# NCU09056 Nucleoporin NUP37, Neurospora crassa

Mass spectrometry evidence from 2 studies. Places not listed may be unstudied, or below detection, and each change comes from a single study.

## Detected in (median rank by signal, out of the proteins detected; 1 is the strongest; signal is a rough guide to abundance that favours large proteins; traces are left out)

• conidia	rank 950 of 3600 (1 study)
• cultured cells	rank 1700 of 3600 (1 study)
• mycelium	rank 1900 of 3600 (1 study)